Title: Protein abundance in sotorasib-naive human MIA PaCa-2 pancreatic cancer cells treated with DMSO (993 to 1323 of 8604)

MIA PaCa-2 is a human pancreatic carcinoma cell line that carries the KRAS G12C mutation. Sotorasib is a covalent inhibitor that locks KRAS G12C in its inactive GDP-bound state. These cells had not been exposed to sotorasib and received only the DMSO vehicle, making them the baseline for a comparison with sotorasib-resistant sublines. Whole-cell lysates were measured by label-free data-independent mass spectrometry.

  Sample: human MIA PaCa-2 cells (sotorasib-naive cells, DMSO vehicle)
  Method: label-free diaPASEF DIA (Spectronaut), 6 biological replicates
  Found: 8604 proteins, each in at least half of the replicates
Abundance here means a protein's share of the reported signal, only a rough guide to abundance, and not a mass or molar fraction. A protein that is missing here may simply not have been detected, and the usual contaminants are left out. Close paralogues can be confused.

rank,symbol,protein_name,amount (%)
993,DDX10,Probable ATP-dependent RNA helicase DDX10,0.013
994,PSME2,Proteasome activator complex subunit 2,0.013
995,SMCHD1,Structural maintenance of chromosomes flexible hinge domain-containing protein 1,0.013
996,MRPL1,Large ribosomal subunit protein uL1m,0.013
997,RAB1B,Ras-related protein Rab-1B,0.013
998,CTNND1,Catenin delta-1,0.013
999,MRPS23,Small ribosomal subunit protein mS23,0.013
1000,NDUFB10,NADH dehydrogenase [ubiquinone] 1 beta subcomplex subunit 10,0.013
1001,WDR12,Ribosome biogenesis protein WDR12,0.013
1002,PFKP,"ATP-dependent 6-phosphofructokinase, platelet type",0.013
1003,ADRM1,Proteasomal ubiquitin receptor ADRM1,0.013
1004,ESYT2,Extended synaptotagmin 2,0.013
1005,GNPDA1,Glucosamine-6-phosphate deaminase 1,0.013
1006,UTP4,U3 small nucleolar RNA-associated protein 4 homolog,0.013
1007,TIA1,Cytotoxic granule associated RNA binding protein TIA1,0.013
1008,EIF5B,Eukaryotic translation initiation factor 5B,0.013
1009,SRFBP1,Serum response factor-binding protein 1,0.013
1010,ZCCHC7,Zinc finger CCHC domain-containing protein 7,0.013
1011,SURF4,Surfeit locus protein 4,0.013
1012,IDH1,Isocitrate dehydrogenase [NADP] cytoplasmic,0.013
1013,FEN1,Flap endonuclease 1,0.013
1014,RDH11,Retinol dehydrogenase 11,0.013
1015,RFC2,Replication factor C subunit 2,0.013
1016,LIPA,Lysosomal acid lipase/cholesteryl ester hydrolase,0.012
1017,PPP2R2A,Serine/threonine-protein phosphatase 2A 55 kDa regulatory subunit B alpha isoform,0.012
1018,CAPRIN1,Caprin-1,0.012
1019,RHOG,Rho-related GTP-binding protein RhoG,0.012
1020,SPTAN1,"Spectrin alpha chain, non-erythrocytic 1",0.012
1021,DNAJA3,"DnaJ homolog subfamily A member 3, mitochondrial",0.012
1022,MAGOHB,Protein mago nashi homolog 2,0.012
1023,SMC3,Structural maintenance of chromosomes protein 3,0.012
1024,PRPF4,U4/U6 small nuclear ribonucleoprotein Prp4,0.012
1025,CLTA,Clathrin light chain A,0.012
1026,EIF3M,Eukaryotic translation initiation factor 3 subunit M,0.012
1027,TRMT112,Multifunctional methyltransferase subunit TRM112-like protein,0.012
1028,RAP1B,Ras-related protein Rap-1b,0.012
1029,RTN3,Reticulon-3,0.012
1030,CYBA,Cytochrome b-245 light chain,0.012
1031,MRPL11,Large ribosomal subunit protein uL11m,0.012
1032,SEC11A,Signal peptidase complex catalytic subunit SEC11A,0.012
1033,TMED10,Transmembrane emp24 domain-containing protein 10,0.012
1034,MRPS27,Mitochondrial ribosomal protein S27,0.012
1035,LMAN2,Vesicular integral-membrane protein VIP36,0.012
1036,ABHD10,"Palmitoyl-protein thioesterase ABHD10, mitochondrial",0.012
1037,MCCC2,"Methylcrotonoyl-CoA carboxylase beta chain, mitochondrial",0.012
1038,A0A1W2PNV4,Actin-related protein 2/3 complex subunit 1A,0.012
1039,ARPC3,Actin-related protein 2/3 complex subunit 3,0.012
1040,FAF2,FAS-associated factor 2,0.012
1041,ERP44,Endoplasmic reticulum resident protein 44,0.012
1042,EMC1,ER membrane protein complex subunit 1,0.012
1043,MSH2,DNA mismatch repair protein Msh2,0.012
1044,RCN1,Reticulocalbin-1,0.012
1045,HLA-A,"HLA class I histocompatibility antigen, A alpha chain",0.012
1046,CHERP,Calcium homeostasis endoplasmic reticulum protein,0.012
1047,ISY1,Pre-mRNA-splicing factor ISY1 homolog,0.012
1048,PRPS2,Ribose-phosphate pyrophosphokinase 2,0.012
1049,DHRS4,Dehydrogenase/reductase SDR family member 4,0.012
1050,CPSF3,Cleavage and polyadenylation specificity factor subunit 3,0.012
1051,LDHB,L-lactate dehydrogenase B chain,0.012
1052,WDR46,WD repeat-containing protein 46,0.012
1053,SRSF5,Serine/arginine-rich splicing factor 5,0.012
1054,PSMD12,26S proteasome non-ATPase regulatory subunit 12,0.012
1055,ADAR,Double-stranded RNA-specific adenosine deaminase,0.012
1056,CKAP4,Cytoskeleton-associated protein 4,0.012
1057,ALDH3A2,Aldehyde dehydrogenase family 3 member A2,0.012
1058,PSMD5,26S proteasome non-ATPase regulatory subunit 5,0.012
1059,XRN2,5'-3' exoribonuclease 2,0.012
1060,GATAD2A,Transcriptional repressor p66-alpha,0.012
1061,MRPL45,Large ribosomal subunit protein mL45,0.012
1062,VPS29,Vacuolar protein sorting-associated protein 29,0.012
1063,MRPL37,Large ribosomal subunit protein mL37,0.012
1064,LBR,Delta(14)-sterol reductase LBR,0.012
1065,COPZ1,Coatomer subunit zeta-1,0.012
1066,NDUFS2,"NADH dehydrogenase [ubiquinone] iron-sulfur protein 2, mitochondrial",0.012
1067,RFC5,Replication factor C subunit 5,0.012
1068,SLC7A6,Y+L amino acid transporter 2,0.012
1069,ACTA2,"Actin, aortic smooth muscle",0.012
1070,TBL3,Transducin beta-like protein 3,0.012
1071,GTF3C4,General transcription factor 3C polypeptide 4,0.012
1072,EXOSC2,Exosome complex component RRP4,0.012
1073,PNN,Pinin,0.012
1074,SMC4,Structural maintenance of chromosomes protein 4,0.012
1075,SART3,"Spliceosome associated factor 3, U4/U6 recycling protein",0.012
1076,TECR,Very-long-chain enoyl-CoA reductase,0.012
1077,ATXN2L,Ataxin-2-like protein,0.012
1078,VPS26A,Vacuolar protein sorting-associated protein 26A,0.012
1079,IDH2,"Isocitrate dehydrogenase [NADP], mitochondrial",0.012
1080,MRPL47,Large ribosomal subunit protein uL29m,0.012
1081,NDUFA13,NADH dehydrogenase [ubiquinone] 1 alpha subcomplex subunit 13,0.012
1082,UMPS,Uridine 5'-monophosphate synthase,0.012
1083,CKAP5,Cytoskeleton-associated protein 5,0.012
1084,CHORDC1,Cysteine and histidine-rich domain-containing protein 1,0.011
1085,NSDHL,"Sterol-4-alpha-carboxylate 3-dehydrogenase, decarboxylating",0.011
1086,PRPF31,U4/U6 small nuclear ribonucleoprotein Prp31,0.011
1087,MYO18A,Unconventional myosin-XVIIIa,0.011
1088,DNM2,Dynamin-2,0.011
1089,DBN1,Drebrin,0.011
1090,NUDT19,Acyl-coenzyme A diphosphatase NUDT19,0.011
1091,TOMM7,Mitochondrial import receptor subunit TOM7 homolog,0.011
1092,EIF5,Eukaryotic translation initiation factor 5,0.011
1093,ARF4,ADP-ribosylation factor 4,0.011
1094,OXA1L,Mitochondrial inner membrane protein OXA1L,0.011
1095,USP39,Ubiquitin carboxyl-terminal hydrolase 39,0.011
1096,COPB1,Coatomer subunit beta,0.011
1097,MBNL1,Muscleblind-like protein 1,0.011
1098,HDHD5,Haloacid dehalogenase-like hydrolase domain-containing 5,0.011
1099,RER1,Protein RER1,0.011
1100,ELAC2,Zinc phosphodiesterase ELAC protein 2,0.011
1101,UHRF1,E3 ubiquitin-protein ligase UHRF1,0.011
1102,CARS2,"Probable cysteine--tRNA ligase, mitochondrial",0.011
1103,FTSJ3,pre-rRNA 2'-O-ribose RNA methyltransferase FTSJ3,0.011
1104,CHCHD3,MICOS complex subunit MIC19,0.011
1105,POLR1E,DNA-directed RNA polymerase I subunit RPA49,0.011
1106,GPX8,Glutathione peroxidase,0.011
1107,ADSL,Adenylosuccinate lyase,0.011
1108,TMX1,Thioredoxin-related transmembrane protein 1,0.011
1109,MYH10,Myosin-10,0.011
1110,TPM2,Tropomyosin beta chain,0.011
1111,QARS1,Glutamine--tRNA ligase,0.011
1112,NDUFB2,"NADH dehydrogenase [ubiquinone] 1 beta subcomplex subunit 2, mitochondrial",0.011
1113,ERO1A,ERO1-like protein alpha,0.011
1114,TRIP6,Thyroid receptor-interacting protein 6,0.011
1115,PPIF,"Peptidyl-prolyl cis-trans isomerase F, mitochondrial",0.011
1116,CCAR1,Cell division cycle and apoptosis regulator protein 1,0.011
1117,NDUFB11,"NADH dehydrogenase [ubiquinone] 1 beta subcomplex subunit 11, mitochondrial",0.011
1118,NOMO2,BOS complex subunit NOMO2,0.011
1119,OGT,UDP-N-acetylglucosamine--peptide N-acetylglucosaminyltransferase 110 kDa subunit,0.011
1120,UCHL5,Ubiquitin carboxyl-terminal hydrolase,0.011
1121,GLOD4,Glyoxalase domain-containing protein 4,0.011
1122,KDM1A,Lysine-specific histone demethylase 1A,0.011
1123,STAU1,Double-stranded RNA-binding protein Staufen homolog 1,0.011
1124,DNAJB6,DnaJ homolog subfamily B member 6,0.011
1125,HTATIP2,Protein HTATIP2,0.011
1126,GNAS,Guanine nucleotide-binding protein G(s) subunit alpha isoforms XLas,0.011
1127,BOLA2,BolA-like protein 2,0.011
1128,RFC4,Replication factor C subunit 4,0.011
1129,DRG1,Developmentally-regulated GTP-binding protein 1,0.011
1130,PABPN1,Polyadenylate-binding protein 2,0.011
1131,CNDP2,Cytosolic non-specific dipeptidase,0.011
1132,TLN1,Talin-1,0.011
1133,CDC73,Parafibromin,0.011
1134,XPO7,Exportin-7,0.011
1135,ZNF326,DBIRD complex subunit ZNF326,0.011
1136,CTTN,Src substrate cortactin,0.011
1137,AAAS,Aladin,0.011
1138,DLST,"Dihydrolipoyllysine-residue succinyltransferase component of 2-oxoglutarate dehydrogenase complex, mitochondrial",0.011
1139,SLC7A5,Large neutral amino acids transporter small subunit 1,0.011
1140,NOP16,Nucleolar protein 16,0.011
1141,SLC25A1,"Tricarboxylate transport protein, mitochondrial",0.011
1142,ARPC5,Actin-related protein 2/3 complex subunit 5,0.011
1143,XPO5,Exportin-5,0.011
1144,THOC6,THO complex subunit 6,0.011
1145,RAB8A,Ras-related protein Rab-8A,0.011
1146,GHITM,Growth hormone-inducible transmembrane protein,0.011
1147,NOL9,Polynucleotide 5'-hydroxyl-kinase NOL9,0.011
1148,SLC25A10,Mitochondrial dicarboxylate carrier,0.011
1149,NCLN,BOS complex subunit NCLN,0.011
1150,ANP32E,Acidic leucine-rich nuclear phosphoprotein 32 family member E,0.011
1151,CAPN2,Calpain-2 catalytic subunit,0.011
1152,CUL4B,Cullin 4B,0.011
1153,SUPV3L1,"ATP-dependent RNA helicase SUPV3L1, mitochondrial",0.011
1154,WDR3,WD repeat-containing protein 3,0.011
1155,RAB35,Ras-related protein Rab-35,0.011
1156,NUP88,Nuclear pore complex protein Nup88,0.011
1157,CTPS1,CTP synthase 1,0.011
1158,AIMP2,Aminoacyl tRNA synthase complex-interacting multifunctional protein 2,0.011
1159,DDX50,ATP-dependent RNA helicase DDX50,0.011
1160,PCYOX1,Prenylcysteine oxidase 1,0.011
1161,SH3GL1,Endophilin-A2,0.011
1162,GSPT1,Eukaryotic peptide chain release factor GTP-binding subunit ERF3A,0.011
1163,GRPEL1,"GrpE protein homolog 1, mitochondrial",0.011
1164,TCOF1,Treacle ribosome biogenesis factor 1,0.011
1165,BAG6,Large proline-rich protein BAG6,0.011
1166,NOL11,Nucleolar protein 11,0.011
1167,VAT1,Synaptic vesicle membrane protein VAT-1 homolog,0.011
1168,UBE2L3,Ubiquitin-conjugating enzyme E2 L3,0.01
1169,SPAG9,C-Jun-amino-terminal kinase-interacting protein 4,0.01
1170,PPP1CC,Serine/threonine-protein phosphatase PP1-gamma catalytic subunit,0.01
1171,EPHA4,Ephrin type-A receptor 4,0.01
1172,CPSF1,Cleavage and polyadenylation specificity factor subunit 1,0.01
1173,ELOB,Elongin-B,0.01
1174,FAM162A,Protein FAM162A,0.01
1175,GRWD1,Glutamate-rich WD repeat-containing protein 1,0.01
1176,RAD50,DNA repair protein RAD50,0.01
1177,CSNK2A2,Casein kinase II subunit alpha',0.01
1178,PPP2CB,Serine/threonine-protein phosphatase 2A catalytic subunit beta isoform,0.01
1179,TM9SF4,Transmembrane 9 superfamily member 4,0.01
1180,SF3A3,Splicing factor 3A subunit 3,0.01
1181,NDUFAF3,NADH dehydrogenase [ubiquinone] 1 alpha subcomplex assembly factor 3,0.01
1182,AQR,RNA helicase aquarius,0.01
1183,USP7,Ubiquitin carboxyl-terminal hydrolase 7,0.01
1184,DNAAF5,Dynein axonemal assembly factor 5,0.01
1185,GEMIN5,Gem-associated protein 5,0.01
1186,EXOSC6,Exosome complex component MTR3,0.01
1187,RBM4,RNA-binding protein 4,0.01
1188,LUC7L2,Putative RNA-binding protein Luc7-like 2,0.01
1189,DNAJC11,DnaJ homolog subfamily C member 11,0.01
1190,BLTP3A,Bridge-like lipid transfer protein family member 3A,0.01
1191,NSUN5,28S rRNA (cytosine-C(5))-methyltransferase,0.01
1192,PAFAH1B3,Platelet-activating factor acetylhydrolase IB subunit alpha1,0.01
1193,WDR75,WD repeat-containing protein 75,0.01
1194,HSPBP1,Hsp70-binding protein 1,0.01
1195,SEC61G,Protein transport protein Sec61 subunit gamma,0.01
1196,NXF1,Nuclear RNA export factor 1,0.01
1197,RNH1,Ribonuclease inhibitor,0.01
1198,HNRNPH2,Heterogeneous nuclear ribonucleoprotein H2,0.01
1199,TSPO,Translocator protein,0.01
1200,MRPL4,Large ribosomal subunit protein uL4m,0.01
1201,SLC25A24,Mitochondrial adenyl nucleotide antiporter SLC25A24,0.01
1202,MKKS,Alternative protein MKKS,0.01
1203,FDPS,Farnesyl pyrophosphate synthase,0.01
1204,UTP20,Small subunit processome component 20 homolog,0.01
1205,PSIP1,PC4 and SFRS1-interacting protein,0.01
1206,ZNF878,Zinc finger protein 878,0.01
1207,THOP1,Thimet oligopeptidase,0.01
1208,GBE1,"1,4-alpha-glucan-branching enzyme",0.01
1209,PFAS,Phosphoribosylformylglycinamidine synthase,0.01
1210,YBX3,Y-box-binding protein 3,0.01
1211,DNAJB11,DnaJ homolog subfamily B member 11,0.01
1212,MRPL43,Large ribosomal subunit protein mL43,0.01
1213,TEX10,Testis-expressed protein 10,0.01
1214,PTPN11,Tyrosine-protein phosphatase non-receptor type 11,0.01
1215,GSN,Gelsolin,0.01
1216,RAD23B,UV excision repair protein RAD23 homolog B,0.01
1217,PBDC1,Protein PBDC1,0.01
1218,EREG,Proepiregulin,0.01
1219,CARM1,Histone-arginine methyltransferase CARM1,0.01
1220,PDAP1,28 kDa heat- and acid-stable phosphoprotein,0.01
1221,SQSTM1,Sequestosome-1,0.01
1222,CYB5R3,NADH-cytochrome b5 reductase 3,0.01
1223,UFD1,Ubiquitin recognition factor in ER-associated degradation protein 1,0.01
1224,NUP37,Nucleoporin Nup37,0.01
1225,NOC2L,Nucleolar complex protein 2 homolog,0.01
1226,RBM10,RNA-binding protein 10,0.01
1227,HACD3,Very-long-chain (3R)-3-hydroxyacyl-CoA dehydratase 3,0.01
1228,SBDS,Ribosome maturation protein SBDS,0.01
1229,NOB1,RNA-binding protein NOB1,0.01
1230,SEPTIN11,Septin-11,0.01
1231,CEBPZ,CCAAT/enhancer-binding protein zeta,0.01
1232,USF1,Upstream stimulatory factor 1,0.01
1233,SUPT6H,Transcription elongation factor SPT6,0.01
1234,NSUN2,RNA cytosine C(5)-methyltransferase NSUN2,0.01
1235,JPT1,Jupiter microtubule associated homolog 1,0.01
1236,DDX6,Probable ATP-dependent RNA helicase DDX6,0.01
1237,IPO9,Importin-9,0.01
1238,UFL1,E3 UFM1-protein ligase 1,0.01
1239,NOL6,Nucleolar protein 6,0.01
1240,NLE1,Notchless protein homolog 1,0.01
1241,SPCS2,Signal peptidase complex subunit 2,0.01
1242,GNL2,Nucleolar GTP-binding protein 2,0.01
1243,SOD2,"Superoxide dismutase [Mn], mitochondrial",0.0099
1244,HADH,"Hydroxyacyl-coenzyme A dehydrogenase, mitochondrial",0.0099
1245,ERLIN2,Erlin-2,0.0099
1246,MACF1,Microtubule actin crosslinking factor 1,0.0099
1247,MRPL17,Large ribosomal subunit protein bL17m,0.0099
1248,PDCD10,Programmed cell death protein 10,0.0099
1249,POLR2C,DNA-directed RNA polymerase II subunit RPB3,0.0099
1250,IMP4,U3 small nucleolar ribonucleoprotein protein IMP4,0.0099
1251,SART1,U4/U6.U5 tri-snRNP-associated protein 1,0.0099
1252,DHX16,Pre-mRNA-splicing factor ATP-dependent RNA helicase DHX16,0.0099
1253,STK17A,Serine/threonine-protein kinase 17A,0.0099
1254,PDLIM7,PDZ and LIM domain protein 7,0.0099
1255,DYNLL1,"Dynein light chain 1, cytoplasmic",0.0099
1256,RNPEP,Aminopeptidase B,0.0098
1257,GGCT,Gamma-glutamylcyclotransferase,0.0098
1258,DDAH1,"N(G),N(G)-dimethylarginine dimethylaminohydrolase 1",0.0098
1259,UCK2,Uridine-cytidine kinase 2,0.0098
1260,AASDHPPT,L-aminoadipate-semialdehyde dehydrogenase-phosphopantetheinyl transferase,0.0098
1261,TMEM109,Voltage-gated monoatomic cation channel TMEM109,0.0098
1262,DDX39A,ATP-dependent RNA helicase DDX39A,0.0098
1263,G6PD,Glucose-6-phosphate 1-dehydrogenase,0.0098
1264,MRPL3,Large ribosomal subunit protein uL3m,0.0098
1265,FDXR,"NADPH:adrenodoxin oxidoreductase, mitochondrial",0.0098
1266,ECPAS,Proteasome adapter and scaffold protein ECM29,0.0098
1267,MRPL15,Large ribosomal subunit protein uL15m,0.0098
1268,TXNDC17,Thioredoxin domain-containing protein 17,0.0098
1269,MTA1,Metastasis-associated protein MTA1,0.0098
1270,IDE,Insulin degrading enzyme,0.0098
1271,SP100,Nuclear autoantigen Sp-100,0.0097
1272,EIF4A2,Eukaryotic initiation factor 4A-II,0.0097
1273,EXOSC10,Exosome complex component 10,0.0097
1274,RIF1,Telomere-associated protein RIF1,0.0097
1275,CHLSN,Protein cholesin,0.0097
1276,POLR2E,"DNA-directed RNA polymerases I, II, and III subunit RPABC1",0.0097
1277,BUD31,Protein BUD31 homolog,0.0097
1278,UBE2S,Ubiquitin-conjugating enzyme E2 S,0.0097
1279,BMS1,Ribosome biogenesis protein BMS1 homolog,0.0097
1280,SPRYD4,SPRY domain-containing protein 4,0.0096
1281,POLR2B,DNA-directed RNA polymerase II subunit RPB2,0.0096
1282,PSMG1,Proteasome assembly chaperone 1,0.0096
1283,ABCF1,ATP-binding cassette sub-family F member 1,0.0096
1284,HEBP1,Heme-binding protein 1,0.0096
1285,TP53,Cellular tumor antigen p53,0.0096
1286,WDR74,WD repeat-containing protein 74,0.0096
1287,SMARCA5,SWI/SNF-related matrix-associated actin-dependent regulator of chromatin subfamily A member 5,0.0096
1288,EPHX1,Epoxide hydrolase 1,0.0096
1289,ECH1,"Delta(3,5)-Delta(2,4)-dienoyl-CoA isomerase, mitochondrial",0.0096
1290,COX5B,"Cytochrome c oxidase subunit 5B, mitochondrial",0.0095
1291,ADH5,Alcohol dehydrogenase class-3,0.0095
1292,CDK11B,Cyclin-dependent kinase 11B,0.0095
1293,PDE12,"2',5'-phosphodiesterase 12",0.0095
1294,NSFL1C,NSFL1 cofactor p47,0.0095
1295,HEXB,Beta-hexosaminidase subunit beta,0.0095
1296,NCAPD2,Condensin complex subunit 1,0.0095
1297,A0A8I5KWQ7,FERM domain-containing protein,0.0095
1298,SERPINB6,Serpin B6,0.0095
1299,TMEM97,Sigma intracellular receptor 2,0.0095
1300,DHCR24,Delta(24)-sterol reductase,0.0095
1301,CSTF1,Cleavage stimulation factor subunit 1,0.0094
1302,CYFIP1,Cytoplasmic FMR1-interacting protein 1,0.0094
1303,RTCB,RNA-splicing ligase RtcB homolog,0.0094
1304,EIF4E,Eukaryotic translation initiation factor 4E,0.0094
1305,DCAF13,DDB1- and CUL4-associated factor 13,0.0094
1306,MAT2B,Methionine adenosyltransferase 2 subunit beta,0.0094
1307,CNPY2,Protein canopy homolog 2,0.0093
1308,NUP50,Nuclear pore complex protein Nup50,0.0093
1309,ATP6V1A,V-type proton ATPase catalytic subunit A,0.0093
1310,NSA2,Ribosome biogenesis protein NSA2 homolog,0.0093
1311,TFAM,"Transcription factor A, mitochondrial",0.0093
1312,PRPF3,U4/U6 small nuclear ribonucleoprotein Prp3,0.0093
1313,POLR1C,DNA-directed RNA polymerases I and III subunit RPAC1,0.0093
1314,TMEM201,Transmembrane protein 201,0.0093
1315,CNOT1,CCR4-NOT transcription complex subunit 1,0.0093
1316,FLII,Protein flightless-1 homolog,0.0092
1317,H1-10,Histone H1.10,0.0092
1318,RPA1,Replication protein A 70 kDa DNA-binding subunit,0.0092
1319,CAPN1,Calpain-1 catalytic subunit,0.0092
1320,FKBP10,Peptidyl-prolyl cis-trans isomerase FKBP10,0.0092
1321,MRPS16,Small ribosomal subunit protein bS16m,0.0092
1322,MAP1LC3B2/MAP1LC3B,Microtubule-associated protein 1 light chain 3 beta 2,0.0092
1323,SPR,Sepiapterin reductase,0.0092